Title: Rattus norvegicus Splicing factor 3B subunit 4 (Sf3b4)

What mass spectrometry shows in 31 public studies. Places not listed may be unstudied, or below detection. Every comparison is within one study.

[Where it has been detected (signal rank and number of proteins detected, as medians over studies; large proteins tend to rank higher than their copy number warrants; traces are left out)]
  ovary	#560 of 2400 (1 study)
  cardiomyocytes	#990 of 4000 (1 study)
  RCS cells	#1100 of 3400 (1 study)
  testis	#1400 of 4200 (2 studies, 1300 to 1500)
  lung	#2400 of 7600 (2 studies, 1800 to 3000)
  PC12 cells	#1700 of 3700 (2 studies, 1500 to 1900)
  thymus	#1800 of 3800 (1 study)
  heart primordium	#2500 of 7200 (1 study)
  kidney	#2500 of 7300 (3 studies, 2100 to 4100)
  glomerulus	#2400 of 6200 (1 study)
  NR8383 cells	#2500 of 6000 (1 study)
  INS-1E cells	#3400 of 10000 (1 study)
  cultured neuronal cells	#2700 of 6300 (1 study)
  kidney tubules	#2600 of 5900 (1 study)
  atrial cardiomyocytes	#2300 of 4400 (1 study)
  primitive heart tube	#2900 of 7100 (1 study)
  bone marrow mesenchymal stromal cells	#3000 of 7300 (1 study)
  INS-1 832/13 cells	#2100 of 3200 (1 study)
  heart	#2400 of 4100 (2 studies, 1200 to 3600)
  oligodendrocyte precursor cells	#2200 of 3400 (1 study)
  skeletal muscle	#2300 of 3400 (1 study)
  liver	#2500 of 3700 (3 studies, 1300 to 2700)
  spermatids	#2800 of 4200 (1 study)
  spermatocytes	#3000 of 4300 (1 study)
  Sertoli cells	#3100 of 4400 (1 study)
  cerebellum molecular layer	#3400 of 5100 (1 study)
  INS-1 cells	#3400 of 5000 (1 study)
  left atrium	#3900 of 5600 (1 study)
  right atrium	#4000 of 5700 (1 study)
  hippocampus	#5200 of 8000 (3 studies, 3300 to 5400)

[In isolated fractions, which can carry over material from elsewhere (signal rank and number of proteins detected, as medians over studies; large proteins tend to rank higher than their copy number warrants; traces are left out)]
  liver, microsomes	#1300 of 5400 (1 study)
  INS-1E cells, nucleus	#1800 of 9300 (1 study)
  INS-1E cells, membranes	#2100 of 9300 (1 study)

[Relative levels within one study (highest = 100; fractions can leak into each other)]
  testis 100, lung 62, kidney 56, skeletal muscle 37
  fractions of INS-1E cells: nucleus 100, cytoplasm 69, membranes 61, whole 39

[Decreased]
  7-day myotubes vs undifferentiated myoblasts, in membrane-enriched fraction of rat L6 myoblast cell line differentiated into myotubes: 1.4-fold (n=3)

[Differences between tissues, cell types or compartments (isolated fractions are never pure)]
  nucleus vs total lysate, in Rattus norvegicus INS-1E cells: 2.4-fold higher (n=3)
  testis vs liver, both fresh frozen, in Rattus norvegicus: 2.5-fold higher (n=4)
  testis vs kidney, in Rattus norvegicus: 1.9-fold higher (n=4)